== CTTNBP2NL (CTTNBP2 N-terminal-like protein), Homo sapiens (entries 1 to 261 of 523) ==

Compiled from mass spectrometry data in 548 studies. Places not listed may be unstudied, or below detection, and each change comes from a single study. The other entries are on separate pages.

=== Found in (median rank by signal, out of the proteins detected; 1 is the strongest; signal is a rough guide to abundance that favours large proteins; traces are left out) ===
• brain organoids (Homo sapiens with Oropouche virus); rank 520 of 5200 (1 study)
• intrahepatic cholangiocarcinoma cell lines; rank 380 of 2700 (1 study)
• embryoid bodies; rank 990 of 7200 (1 study)
• fibroblasts (Homo sapiens with Murine respirovirus); rank 1100 of 7300 (1 study)
• iPSC-derived neural stem cells (Homo sapiens with Zika virus); rank 520 of 1500 (1 study)
• iPSC-derived neural stem cells (Homo sapiens with Dengue virus); rank 520 of 1500 (1 study)
• ovarian clear cell carcinoma cells; rank 1100 of 6100 (1 study)
• mesenchymal stem cells; rank 1100 of 6300 (3 studies, 1000 to 1800)
• placental villi (Homo sapiens with Zika virus); rank 780 of 3200 (1 study)
• TIG-3 cells; rank 1100 of 6700 (1 study)
• MRC-5 cells (Homo sapiens with Simian adenovirus Y25 with Severe acute respiratory syndrome coronavirus 2); rank 1100 of 5900 (1 study)
• QBI-293 cells; rank 1400 of 7000 (1 study)
• foreskin fibroblasts; rank 1400 of 7200 (1 study)
• HFFF2 cells; rank 1400 of 6700 (1 study)
• iPSC-derived neural cells; rank 1500 of 8300 (1 study)
• luminal progenitor cells; rank 1300 of 5800 (1 study)
• iPSC-derived neural stem cells; rank 680 of 1500 (1 study)
• ileum; rank 1100 of 3500 (1 study)
• kidney tubular epithelial cells; rank 1700 of 9200 (1 study)
• CHME3 cells; rank 1100 of 3800 (1 study)
• mesangial cells; rank 1500 of 6800 (1 study)
• HFFF2 cells (Homo sapiens with Human betaherpesvirus 5); rank 1500 of 6800 (1 study)
• cultured cancer cells; rank 1800 of 8300 (1 study)
• ERα-CALUX cells; rank 1400 of 4700 (1 study)
• NCI-H1568 cells; rank 1700 of 7200 (1 study)
• astrocytes (Homo sapiens with Severe acute respiratory syndrome coronavirus 2); rank 1500 of 5600 (1 study)
• LM2 cells; rank 1700 of 7400 (1 study)
• THP-1 macrophages (Homo sapiens with Vaccinia virus); rank 1800 of 7200 (1 study)
• HFFF-TERT fibroblasts (Homo sapiens with Human betaherpesvirus 5); rank 1700 of 7000 (2 studies, 1400 to 2100)
• cultured breast cell line; rank 1700 of 6900 (1 study)
• pericytes (Homo sapiens with Severe acute respiratory syndrome coronavirus 2); rank 1700 of 6500 (1 study)
• 1BR3-hTERT cells; rank 1800 of 7400 (1 study)
• valve interstitial cells; rank 1900 of 7600 (1 study)
• pericytes (Homo sapiens with Human immunodeficiency virus 1 with Severe acute respiratory syndrome coronavirus 2); rank 1700 of 6500 (1 study)
• astrocytes (Homo sapiens with Human immunodeficiency virus 1 with Severe acute respiratory syndrome coronavirus 2); rank 1600 of 5600 (1 study)
• bronchial epithelial cells (Homo sapiens with Severe acute respiratory syndrome coronavirus 2); rank 1600 of 5400 (1 study)
• HFFF-TERT fibroblasts (Homo sapiens with Vaccinia virus); rank 1900 of 6900 (2 studies, 1400 to 2300)
• A-498 cells; rank 1900 of 7400 (1 study)
• fibroblasts (Homo sapiens with human cytomegalovirus); rank 1800 of 6600 (1 study)
• iPSC-derived neuronal cells; rank 2000 of 7600 (1 study)
• MRC-5 cells; rank 1600 of 4700 (2 studies, 1100 to 2000)
• HFFF-TERT fibroblasts (Homo sapiens with human cytomegalovirus); rank 1700 of 5800 (1 study)
• bronchial epithelial cells (Homo sapiens with Severe acute respiratory syndrome-related coronavirus); rank 1700 of 5400 (1 study)
• cancer-associated fibroblasts; rank 1900 of 6700 (2 studies, 1400 to 2500)
• head and neck squamous cell carcinoma tumor; rank 2300 of 9200 (1 study)
• HaCaT cells (Homo sapiens with Human alphaherpesvirus 1); rank 1800 of 5800 (1 study)
• bronchial epithelial cells; rank 1800 of 5500 (1 study)
• HFFF-TERT fibroblasts; rank 2000 of 6900 (2 studies, 1600 to 2400)
• stratum corneum; rank 1400 of 3500 (1 study)
• pleura; rank 1800 of 5500 (1 study)
• fibroblasts; rank 2100 of 7300 (3 studies, 1100 to 3200)
• dermal lymphatic endothelial cells; rank 1700 of 4600 (1 study)
• osteoblasts; rank 2100 of 7100 (1 study)
• dermal microvascular endothelial cells; rank 2100 of 6700 (2 studies, 1500 to 2700)
• BJ-5ta cells; rank 2000 of 6400 (1 study)
• RPE1 cells; rank 1700 of 4200 (2 studies, 1100 to 2200)
• SNU-C5 cells (Homo sapiens with Escherichia coli); rank 2500 of 9100 (1 study)
• iPSC-derived astrocytes (Homo sapiens with JC polyomavirus); rank 2200 of 7600 (1 study)
• myotubes; rank 1800 of 4800 (1 study)
• renal proximal tubular epithelial cells; rank 2300 of 7500 (1 study)
• SNU-C5 cells; rank 2300 of 8000 (1 study)
• A549-ACE2 cells (Homo sapiens with Severe acute respiratory syndrome-related coronavirus); rank 2000 of 5700 (1 study)
• synovial fibroblasts; rank 1700 of 4100 (2 studies, 1000 to 2300)
• BT-20 cells; rank 2400 of 8100 (1 study)
• induced neurons; rank 2200 of 6700 (4 studies, 880 to 3100)
• skin fibroblasts; rank 1800 of 4300 (6 studies, 1300 to 2900)
• renal proximal tubular epithelial cells (Homo sapiens with BK polyomavirus); rank 2300 of 7500 (1 study)
• hTERT RPE-1 cells; rank 2300 of 7100 (3 studies, 2000 to 2700)
• SKOV3-IP1 cells; rank 2100 of 6300 (1 study)
• HPAC cells; rank 2100 of 6100 (1 study)
• U2OS cells; rank 2200 of 6700 (12 studies, middle half 1800 to 2400)
• 1321N1 cells; rank 2800 of 11000 (1 study)
• MAST109 cells; rank 2600 of 8700 (1 study)
• astrocytes; rank 1900 of 4800 (2 studies, 1500 to 2300)
• giant cell tumor of bone cells; rank 2300 of 7000 (1 study)
• iPSC-derived dopaminergic neurons; rank 2600 of 8800 (1 study)
• Mast97 cells; rank 2600 of 8700 (1 study)
• RKO cells; rank 2300 of 6500 (6 studies, 1200 to 2500)
• WM239A cells; rank 2400 of 7200 (1 study)
• HUVEC; rank 2300 of 6500 (5 studies, 1800 to 3000)
• HCA2 fibroblasts; rank 1300 of 2000 (1 study)
• Hs 578T cells; rank 2100 of 5600 (2 studies, 870 to 3400)
• iPSC-derived endothelial cells; rank 2300 of 6700 (1 study)
• pericytes; rank 2300 of 6500 (1 study)
• HFF-1 cells (Homo sapiens with Monkeypox virus); rank 1600 of 3000 (1 study)
• liver sinusoidal endothelial cells; rank 2400 of 6800 (1 study)
• aortic endothelial cells; rank 2200 of 6100 (2 studies, 1600 to 2900)
• lentoid bodies; rank 2700 of 8700 (1 study)
• endothelial cells; rank 1900 of 4300 (1 study)
• hepatic stellate cells; rank 2300 of 6400 (1 study)
• iPSC-derived retinal pigment epithelium; rank 2500 of 7600 (1 study)
• BeWo b30 cells; rank 1800 of 4000 (1 study)
• urothelial cells; rank 2500 of 7500 (1 study)
• osteosarcoma cells; rank 2500 of 7100 (1 study)
• dermal fibroblasts; rank 2200 of 5700 (8 studies, middle half 1900 to 2600)
• urothelial cells (Homo sapiens with BK polyomavirus); rank 2500 of 7500 (1 study)
• RPTEC/TERT1 cells; rank 1900 of 4000 (1 study)
• A375R cells; rank 2200 of 5600 (1 study)
• OVCAR-8 cells; rank 2300 of 6300 (2 studies, 1200 to 3500)
• pancreatic tumor; rank 2700 of 8200 (2 studies, 2600 to 2800)
• SaOS-2 cells; rank 2200 of 5400 (2 studies, 1900 to 2500)
• bone marrow mesenchymal stromal cells; rank 2100 of 4800 (2 studies, 1800 to 2300)
• SW1990 cells; rank 2500 of 7000 (1 study)
• HMC3 cells; rank 2700 of 8100 (2 studies, 2100 to 3300)
• glioblastoma cells; rank 2600 of 7200 (3 studies, 2500 to 3600)
• GAMG cells; rank 2500 of 7000 (2 studies, 2200 to 2900)
• pluripotent stem cell-derived neurons; rank 1900 of 4100 (1 study)
• neural stem cells; rank 2800 of 8400 (2 studies, 2600 to 3000)
• placental villi; rank 1700 of 3200 (1 study)
• cerebral organoids; rank 2500 of 6800 (5 studies, 1700 to 3300)
• coronary artery endothelial cells; rank 2100 of 4800 (2 studies, 1900 to 2400)
• ARPE-19 cells; rank 2500 of 6600 (2 studies, 1800 to 3200)
• tumor; rank 2400 of 6200 (1 study)
• bone marrow mesenchymal stem cells; rank 2300 of 5500 (2 studies, 2200 to 2400)
• SNU-387 cells; rank 2500 of 6300 (2 studies, 1900 to 3000)
• aortic smooth muscle cells; rank 2300 of 5300 (1 study)
• gingival fibroblasts (Homo sapiens with Human alphaherpesvirus 1); rank 2300 of 5200 (1 study)
• BT-549 cells; rank 2600 of 7000 (3 studies, 2500 to 3000)
• KCNR cells; rank 2900 of 8700 (1 study)
• organotypic epidermis; rank 2600 of 6700 (1 study)
• brain microvascular endothelial cells; rank 2200 of 4900 (5 studies, 2100 to 2800)
• HCT-15 cells; rank 2400 of 5900 (2 studies, 1600 to 3300)
• embryonic stem cells; rank 2700 of 7200 (5 studies, 1300 to 3500)
• A549-ACE2 cells (Homo sapiens with Severe acute respiratory syndrome coronavirus 2); rank 2500 of 6000 (2 studies, 2000 to 3000)
• myoblasts (Homo sapiens with Zika virus); rank 1900 of 3300 (1 study)
• cortical organoids; rank 2300 of 4900 (3 studies, 2100 to 2300)
• WI-38 cells; rank 1600 of 2500 (1 study)
• hESC-derived organoids; rank 2800 of 7200 (1 study)
• myoblasts; rank 1900 of 3400 (1 study)
• EA.hy926 cells; rank 2900 of 7900 (2 studies, 2800 to 3000)
• HUVEC-CS cells; rank 2500 of 5900 (1 study)
• Ishikawa cells; rank 2700 of 6800 (1 study)
• LX-2 cells; rank 2800 of 7300 (2 studies, 2500 to 3100)
• LPS141 cells; rank 2700 of 6600 (1 study)
• KGN cells; rank 2200 of 4600 (2 studies, 1800 to 2600)
• HT-29 cells; rank 3000 of 8300 (4 studies, 1400 to 4200)
• SCC13 cells; rank 2200 of 4400 (1 study)
• fibroblasts (Homo sapiens with Human betaherpesvirus 5); rank 2700 of 6900 (1 study)
• HEK293T cells (Homo sapiens with Severe acute respiratory syndrome coronavirus 2); rank 2400 of 5200 (1 study)
• iPSC-derived astrocytes; rank 2700 of 6900 (3 studies, 2500 to 3000)
• brain endothelial cells; rank 3100 of 8500 (1 study)
• gastric cancer cell lines; rank 2900 of 7500 (1 study)
• HT-1080 cells; rank 3100 of 8500 (2 studies, 2500 to 3600)
• low-grade serous ovarian carcinoma cell lines; rank 2500 of 5500 (1 study)
• choroid plexus organoids; rank 2600 of 6300 (1 study)
• colon organoids; rank 2900 of 7500 (1 study)
• cardiac endothelial cells; rank 3100 of 8400 (1 study)
• endothelial colony forming cells; rank 3000 of 8300 (1 study)
• kidney endothelial cells; rank 3100 of 8500 (1 study)
• medulloblastoma tumor; rank 3100 of 8300 (1 study)
• 2-cell embryo; rank 2600 of 6100 (1 study)
• induced pluripotent stem cells; rank 3000 of 7700 (14 studies, middle half 2400 to 3400)
• A549-ACE2 cells; rank 2600 of 6000 (2 studies, 2100 to 3100)
• dental pulp stem cells; rank 2300 of 4400 (1 study)
• liver endothelial cells; rank 3200 of 8400 (1 study)
• blood outgrowth endothelial cells; rank 3100 of 8300 (1 study)
• glioma stem cells; rank 2900 of 7000 (3 studies, 2300 to 3200)
• meibomian gland carcinoma cells; rank 2100 of 3800 (1 study)
• SK-N-SH cells (Homo sapiens with Severe acute respiratory syndrome coronavirus 2); rank 2300 of 4600 (1 study)
• HFF-1 cells (Homo sapiens with Human betaherpesvirus 5); rank 2500 of 5100 (1 study)
• SUM159PT cells; rank 2700 of 6000 (4 studies, 1700 to 3300)
• BT40 cells; rank 2400 of 4600 (1 study)
• DKFZ-BT40 cells; rank 2600 of 5600 (1 study)
• LS1034 cells; rank 3100 of 7900 (1 study)
• lung endothelial cells; rank 3200 of 8500 (1 study)
• prefrontal cortex; rank 3200 of 8500 (1 study)
• SK-MEL-28 cells; rank 3700 of 11000 (1 study)
• MEL202 R625G-DEG cells; rank 3100 of 7900 (1 study)
• HK-2 cells (Homo sapiens with Severe acute respiratory syndrome coronavirus 2); rank 2300 of 4300 (1 study)
• DAOY cells; rank 2700 of 5900 (2 studies, 2700 to 2800)
• pancreas; rank 2800 of 6400 (2 studies, 1800 to 3900)
• H9 embryonic stem cells; rank 2400 of 4600 (1 study)
• stem cell-derived cerebral organoids; rank 2600 of 5600 (1 study)
• Panc 10.05 cells; rank 2600 of 5500 (1 study)
• synovial membrane; rank 3000 of 7000 (1 study)
• lung; rank 3500 of 9800 (2 studies, 3300 to 3700)
• SH-SY5Y cells; rank 3100 of 7500 (12 studies, middle half 2700 to 3300)
• NB1 cells; rank 3300 of 8300 (2 studies, 2400 to 4100)
• iPSC-derived myoblasts; rank 2700 of 5700 (1 study)
• ABC-1 cells; rank 2100 of 3300 (1 study)
• HAP1 cells; rank 3000 of 7100 (10 studies, middle half 2700 to 3700)
• AsPC-1 cells; rank 3000 of 6700 (1 study)
• colon goblet cells; rank 3000 of 6800 (1 study)
• telencephalic organoids; rank 2800 of 5900 (1 study)
• medulloblastoma; rank 3200 of 7700 (2 studies, 3000 to 3300)
• double-positive cells; rank 2800 of 5800 (1 study)
• neurons; rank 2800 of 5800 (1 study)
• MDA-MB-231 cells; rank 2800 of 5800 (20 studies, middle half 2200 to 3200)
• A549 cells (Homo sapiens with Influenza A virus); rank 3400 of 8600 (3 studies, 3200 to 4000)
• HaCaT cells; rank 3300 of 8400 (3 studies, 1900 to 4600)
• keratinocytes; rank 2300 of 4000 (4 studies, 2300 to 2900)
• MD55A3 cells; rank 3200 of 7700 (1 study)
• hepatocytes; rank 2600 of 5200 (2 studies, 2200 to 3100)
• iPS cells; rank 3100 of 7100 (2 studies, 2800 to 3400)
• iPSC-derived cardiac cells; rank 3000 of 6800 (1 study)
• SK-OV-3 cells; rank 2500 of 4400 (4 studies, 1100 to 3400)
• pluripotent stem cells; rank 2800 of 5600 (1 study)
• pancreatic cancer cell lines; rank 2200 of 3500 (1 study)
• JHOC-5 cells; rank 3100 of 6900 (2 studies, 3000 to 3200)
• U-87 MG cells; rank 3300 of 7900 (2 studies, 3300 to 3400)
• Calu-3 cells (Homo sapiens with Severe acute respiratory syndrome coronavirus 2); rank 3300 of 7500 (2 studies, 2900 to 3600)
• retinal pigment epithelium; rank 3200 of 7100 (1 study)
• bone marrow mesenchymal progenitor cells; rank 2200 of 3500 (1 study)
• AC16 cells (Homo sapiens with Severe acute respiratory syndrome coronavirus 2); rank 2500 of 4400 (1 study)
• neural progenitor cells; rank 3200 of 7300 (3 studies, 3200 to 3600)
• NCI-H23 cells; rank 3000 of 6100 (2 studies, 2300 to 3600)
• HEK293T cells; rank 3100 of 6700 (24 studies, middle half 2200 to 3700)
• germinal vesicle oocytes; rank 3000 of 6000 (1 study)
• EBC-1 cells; rank 3200 of 7100 (1 study)
• AC16 cells; rank 3100 of 6500 (2 studies, 2700 to 3500)
• NCI-H292 cells; rank 3000 of 6000 (1 study)
• H226 cells; rank 2200 of 3100 (1 study)
• cancer cell lines; rank 3200 of 6900 (2 studies, 3000 to 3400)
• IMR-90 cells; rank 3300 of 7500 (1 study)
• A431/CCKBR cells; rank 2300 of 3500 (1 study)
• colon; rank 2600 of 4600 (4 studies, 1800 to 4400)
• midbrain organoids; rank 3100 of 6300 (1 study)
• HFF-1 cells; rank 2700 of 4700 (4 studies, 1900 to 3000)
• T24 cells; rank 3500 of 7700 (2 studies, 3000 to 4000)
• A549 cells (Homo sapiens with Simian adenovirus Y25 with Severe acute respiratory syndrome coronavirus 2); rank 3100 of 6400 (1 study)
• A549 cells (Homo sapiens with Severe acute respiratory syndrome coronavirus 2); rank 3100 of 6000 (2 studies, 2300 to 3800)
• PC-3 cells; rank 3400 of 7200 (6 studies, 3200 to 4700)
• MDA-MB-468 cells; rank 3200 of 6700 (3 studies, 2500 to 3300)
• cholangiocytes; rank 3400 of 7500 (1 study)
• GSC456 glioblastoma stem cells; rank 3300 of 7000 (1 study)
• umbilical vein endothelial cells; rank 3100 of 5900 (3 studies, 1800 to 3100)
• A549-hACE2 cells; rank 3300 of 6700 (1 study)
• RCC4 cells; rank 3200 of 6300 (1 study)
• kidney; rank 3200 of 6400 (1 study)
• pancreatic islets; rank 2800 of 4700 (1 study)
• iPSC-derived cortical neurons; rank 3000 of 5500 (2 studies, 2100 to 3900)
• Flp-In 293 cells; rank 3600 of 7700 (1 study)
• A549-hACE2 cells (Homo sapiens with Severe acute respiratory syndrome coronavirus 2); rank 3300 of 6700 (1 study)
• enteroids; rank 3200 of 6300 (1 study)
• induced hepatocytes; rank 3100 of 5900 (1 study)
• skin organoid epidermis; rank 3400 of 7100 (1 study)
• heart left ventricle; rank 3400 of 6800 (2 studies, 1600 to 5200)
• HEK293 cells; rank 3500 of 7100 (22 studies, middle half 2800 to 4300)
• HBEC3-KT cells; rank 2800 of 4600 (1 study)
• DLD-1 cells; rank 4000 of 9300 (2 studies, 3900 to 4100)
• SK-MEL-2 cells; rank 3400 of 6600 (1 study)
• iPSC-derived neurons; rank 3600 of 7500 (4 studies, 3100 to 3600)
• Huh7 cells (Homo sapiens with Severe acute respiratory syndrome coronavirus 2); rank 2700 of 4200 (1 study)
• coronary artery smooth muscle cells; rank 2600 of 3800 (1 study)
• MCF10A cells; rank 3600 of 7300 (4 studies, 3100 to 4000)
• MDA-MB-231-LM2 cells; rank 3100 of 5600 (1 study)
• bladder cancer cell lines; rank 2900 of 4900 (1 study)
• KM12 cells; rank 3500 of 6700 (1 study)
• mammary epithelial and breast cancer cell lines; rank 2800 of 4300 (1 study)
• HCT116 cells; rank 3400 of 6700 (17 studies, middle half 2800 to 3700)
• pancreatic duct-like organoids; rank 3000 of 5200 (2 studies, 2800 to 3300)
• SK-N-BE(2) cells (Homo sapiens with Human alphaherpesvirus 3); rank 3200 of 5600 (1 study)
• hippocampus; rank 3000 of 4800 (1 study)
• monocyte-derived macrophages; rank 3300 of 5800 (4 studies, 2500 to 4500)
• esophagus; rank 3300 of 5900 (2 studies, 3000 to 3700)
• A431 cells; rank 3900 of 8000 (2 studies, 3200 to 4500)
• intestinal epithelial cell monolayers; rank 3200 of 5500 (1 study)
• Caco-2 cells; rank 3100 of 5200 (1 study)
• A375 cells; rank 3500 of 6200 (9 studies, middle half 2800 to 3500)
• A549 cells; rank 3700 of 7300 (17 studies, middle half 3200 to 4000)
• tumor pericytes; rank 3300 of 5600 (1 study)